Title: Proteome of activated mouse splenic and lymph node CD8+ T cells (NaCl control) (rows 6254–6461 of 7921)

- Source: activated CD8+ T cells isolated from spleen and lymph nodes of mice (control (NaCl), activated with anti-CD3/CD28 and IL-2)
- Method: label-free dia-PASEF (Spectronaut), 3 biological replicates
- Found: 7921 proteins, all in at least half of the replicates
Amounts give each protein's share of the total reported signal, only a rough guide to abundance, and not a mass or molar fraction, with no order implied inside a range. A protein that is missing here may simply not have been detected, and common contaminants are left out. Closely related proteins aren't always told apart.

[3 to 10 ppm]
- 2700049A03Rik, RIKEN cDNA 2700049A03 gene
- 2900026A02Rik, RIKEN cDNA 2900026A02 gene
- Abcb6, ATP-binding cassette sub-family B member 6
- Abcc4, ATP-binding cassette sub-family C member 4
- Abcc5, ATP-binding cassette sub-family C member 5
- Abhd14b, Protein ABHD14B
- Abhd6, Monoacylglycerol lipase ABHD6
- Abr, Active breakpoint cluster region-related protein
- Adap1, ArfGAP with dual PH domains 1
- Akap12, A-kinase anchor protein 12
- Alg9, Alpha-1,2-mannosyltransferase ALG9
- Alkbh2, DNA oxidative demethylase ALKBH2
- Ankrd46, Ankyrin repeat domain-containing protein 46
- Ap4m1, AP-4 complex subunit mu-1
- Ap4s1, AP-4 complex subunit sigma-1
- Arhgap10, Rho GTPase-activating protein 10
- Axin1, Axin-1
- Bbx, HMG box transcription factor BBX
- Bicral, BRD4-interacting chromatin-remodeling complex-associated protein-like
- Bin3, Bridging integrator 3
- Birc3, Baculoviral IAP repeat-containing protein 3
- Brip1, Fanconi anemia group J protein homolog
- Bspry, B box and SPRY domain-containing protein
- Btla, B- and T-lymphocyte attenuator
- C1galt1c1, C1GALT1-specific chaperone 1
- C9orf72, Guanine nucleotide exchange factor C9orf72 homolog
- Casq1, Calsequestrin-1
- Ccdc167, Coiled-coil domain-containing protein 167
- Cdkal1, Threonylcarbamoyladenosine tRNA methylthiotransferase
- Cenps, Centromere protein S
- Cep44, Centrosomal protein of 44 kDa
- Cercam, Inactive glycosyltransferase 25 family member 3
- Cisd3, CDGSH iron-sulfur domain-containing protein 3, mitochondrial
- Cnnm4, Metal transporter CNNM4
- Cpm, Carboxypeptidase M
- Crls1, Cardiolipin synthase (CMP-forming)
- Crtc1, CREB-regulated transcription coactivator 1
- Cryl1, Lambda-crystallin homolog
- Cutc, Copper homeostasis protein cutC homolog
- Ddx11, ATP-dependent DNA helicase DDX11
- Decr2, Peroxisomal 2,4-dienoyl-CoA reductase [(3E)-enoyl-CoA-producing]
- Desi2, Deubiquitinase DESI2
- Dhdds, Dehydrodolichyl diphosphate synthase complex subunit Dhdds
- Dhrs13, Dehydrogenase/reductase SDR family member 13
- Dnajb2, DnaJ homolog subfamily B member 2
- Dnajc1, DnaJ homolog subfamily C member 1
- Dnlz, DNL-type zinc finger protein
- Dpy19l1, Protein C-mannosyl-transferase DPY19L1
- Dusp19, Dual specificity phosphatase 19
- E2f6, Transcription factor E2F6
- Ears2, Nondiscriminating glutamyl-tRNA synthetase EARS2, mitochondrial
- Elmo2, Engulfment and cell motility protein 2
- Enthd1, Enthd1 protein
- Entpd6, Ectonucleoside triphosphate diphosphohydrolase 6
- Erlin1, Erlin-1
- Exog, Nuclease EXOG, mitochondrial
- Ezh1, Histone-lysine N-methyltransferase EZH1
- Fahd1, Oxaloacetate tautomerase FAHD1, mitochondrial
- Fam120c, Constitutive coactivator of PPAR-gamma-like protein 2
- Fbrsl1, Fibrosin-like 1
- Fbxl20, F-box/LRR-repeat protein 20
- Fbxo46, F-box only protein 46
- Fbxo5, F-box only protein 5
- Fchsd2, F-BAR and double SH3 domains protein 2
- Fdx1, Adrenodoxin, mitochondrial
- Fiz1, Flt3-interacting zinc finger protein 1
- Fkbp11, Peptidyl-prolyl cis-trans isomerase FKBP11
- Fra10ac1, Protein FRA10AC1 homolog
- Ganc, Neutral alpha-glucosidase C
- Glce, D-glucuronyl C5-epimerase
- Gls2, Glutaminase liver isoform, mitochondrial
- Gm2a, Ganglioside GM2 activator
- Gnaq, Guanine nucleotide-binding protein G(q) subunit alpha
- Gpr68, G-protein coupled receptor 68
- Gramd4, GRAM domain-containing protein 4
- Gstt3, Glutathione S-transferase theta-3
- Habp4, Intracellular hyaluronan-binding protein 4
- Heatr5a, HEAT repeat-containing protein 5A
- Heg1, Protein HEG homolog 1
- Helq, Helicase POLQ-like
- Homez, Homeobox and leucine zipper protein Homez
- Ifih1, Interferon-induced helicase C domain-containing protein 1
- Inppl1, Phosphatidylinositol 3,4,5-trisphosphate 5-phosphatase 2
- Itm2a, Integral membrane protein 2A
- Itprip, Inositol 1,4,5-trisphosphate receptor-interacting protein
- Kbtbd8, Kelch repeat and BTB domain-containing protein 8
- Kdm6b, Lysine-specific demethylase 6B
- Kdsr, 3-ketodihydrosphingosine reductase
- Klc4, Kinesin light chain 4
- Klhdc3, Kelch domain-containing protein 3
- Lipt2, Octanoyl-[acyl-carrier-protein]:protein N-octanoyltransferase LIPT2, mitochondrial
- Lmo4, LIM domain transcription factor LMO4
- Maml1, Mastermind-like protein 1
- Maml2, Mastermind-like transcriptional coactivator 2
- Mfn2, Mitofusin-2
- Miga1, Mitoguardin 1
- Mknk1, MAP kinase-interacting serine/threonine-protein kinase 1
- Mllt10, Protein AF-10
- Mlycd, Malonyl-CoA decarboxylase, mitochondrial
- Mon1b, Vacuolar fusion protein MON1 homolog B
- Mrps18c, Small ribosomal subunit protein bS18m
- Mtf1, Metal regulatory transcription factor 1
- Mtfmt, Methionyl-tRNA formyltransferase, mitochondrial
- Mtm1, Myotubularin
- Mto1, 5-taurinomethyluridine-[tRNA] synthase subunit MTO1, mitochondrial
- Mybl2, Myb-related protein B
- Myo1e, Unconventional myosin-Ie
- Myo1f, Myosin IF
- Ncf4, Neutrophil cytosol factor 4
- Ncstn, Nicastrin
- Ndel1, Nuclear distribution protein nudE-like 1
- Nfe2l1, Endoplasmic reticulum membrane sensor NFE2L1
- Nhlrc3, NHL repeat-containing protein 3
- Nmrk1, Nicotinamide riboside kinase 1
- Nrp1, Neuropilin-1
- Oaz1, Ornithine decarboxylase antizyme 1
- Ocrl, Inositol polyphosphate 5-phosphatase OCRL
- Oma1, Metalloendopeptidase OMA1, mitochondrial
- Pakap, PALM2-AKAP2 fusion protein
- Patj, InaD-like protein
- Pde2a, cGMP-dependent 3',5'-cyclic phosphodiesterase
- Peds1, Plasmanylethanolamine desaturase 1
- Pgap1, GPI inositol-deacylase
- Phf20, PHD finger protein 20
- Pigb, GPI alpha-1,2-mannosyltransferase 3
- Pip4p2, Type 2 phosphatidylinositol 4,5-bisphosphate 4-phosphatase
- Pitpnm1, Membrane-associated phosphatidylinositol transfer protein 1
- Pkig, cAMP-dependent protein kinase inhibitor gamma
- Pkmyt1, Membrane-associated tyrosine- and threonine-specific cdc2-inhibitory kinase
- Pls1, Plastin-1
- Polg, DNA polymerase subunit gamma-1
- Ppfibp1, Liprin-beta-1
- Prag1, Inactive tyrosine-protein kinase PRAG1
- Prdm10, PR domain zinc finger protein 10
- Prex1, Phosphatidylinositol 3,4,5-trisphosphate-dependent Rac exchanger 1 protein
- Prr12, Proline-rich protein 12
- Prr3, Proline-rich protein 3
- Ptrhd1, Putative peptidyl-tRNA hydrolase PTRHD1
- R3hcc1l, Coiled-coil domain-containing protein R3HCC1L
- Rabl3, Rab-like protein 3
- Ralb, Ras-related protein Ral-B
- Rcn3, Reticulocalbin-3
- Retreg2, Reticulophagy regulator 2
- Rffl, E3 ubiquitin-protein ligase rififylin
- Rgs19, Regulator of G-protein signaling 19
- Ric1, Guanine nucleotide exchange factor subunit RIC1
- Rlig1, RNA ligase 1
- Rnf121, E3 ubiquitin ligase Rnf121
- Rnf4, E3 ubiquitin-protein ligase RNF4
- Romo1, Reactive oxygen species modulator 1
- Rps6ka4, Ribosomal protein S6 kinase alpha-4
- Rps6ka5, Ribosomal protein S6 kinase alpha-5
- Rps6kb1, Ribosomal protein S6 kinase beta-1
- Rrad, GTP-binding protein RAD
- Rras, Ras-related protein R-Ras
- Rsrp1, Arginine/serine-rich protein 1
- Rubcn, Run domain Beclin-1-interacting and cysteine-rich domain-containing protein
- Sema3e, Semaphorin-3E
- Serf2, Small EDRK-rich factor 2
- Sirt4, NAD-dependent protein lipoamidase sirtuin-4, mitochondrial
- Skp2, S-phase kinase-associated protein 2
- Slamf6, SLAM family member 6
- Slc25a15, Mitochondrial ornithine transporter 1
- Slc44a2, Choline transporter-like protein 2
- Slc4a2, Anion exchange protein
- Smad3, Mothers against decapentaplegic homolog 3
- Smpd1, Sphingomyelin phosphodiesterase
- Spindoc, Spindlin interactor and repressor of chromatin-binding protein
- Sqle, Squalene monooxygenase
- Srebf1, Sterol regulatory element-binding protein 1
- Srek1ip1, Protein SREK1IP1
- St6galnac4, Uncharacterized protein
- Stard3, StAR-related lipid transfer protein 3
- Stk11ip, Serine/threonine-protein kinase 11-interacting protein
- Stxbp1, Syntaxin-binding protein 1
- Supt3, SPT3, SAGA and STAGA complex component
- Surf4, Surfeit locus protein 4
- Tbc1d2b, TBC1 domain family member 2B
- Tbc1d31, TBC1 domain family member 31
- Tgfbr2, TGF-beta receptor type-2
- Thap4, Peroxynitrite isomerase THAP4
- Thumpd2, U6 snRNA (guanine-N(2))-methyltransferase THUMPD2
- Tle5, TLE family member 5
- Tnrc6c, Trinucleotide repeat-containing gene 6C protein
- Tonsl, Tonsoku-like protein
- Tpm2, Tropomyosin beta chain
- Tpmt, Thiopurine S-methyltransferase
- Tpst2, Protein-tyrosine sulfotransferase 2
- Trim35, E3 ubiquitin-protein ligase TRIM35
- Trim37, E3 ubiquitin-protein ligase TRIM37
- Trim44, Tripartite motif-containing 44
- Trim65, E3 ubiquitin-protein ligase TRIM65
- Troap, Tastin
- Tspan4, Tetraspanin-4
- Tspan6, Tetraspanin-6
- Tspyl1, Testis-specific Y-encoded-like protein 1
- Ttc9c, Tetratricopeptide repeat protein 9C
- Tulp3, Tubby-related protein 3
- Txnrd3, Thioredoxin reductase 3
- Ucp2, Dicarboxylate carrier UCP2
- Vma12, Vacuolar ATPase assembly protein VMA12
- Xxylt1, Xyloside xylosyltransferase 1
- Zfand2b, AN1-type zinc finger protein 2B
- Zfand3, AN1-type zinc finger protein 3
- Zfand5, AN1-type zinc finger protein 5
- Zfp292, Zinc finger protein 292
- Zfp747, Zinc finger protein 747
- Zfp825, Zinc finger protein 825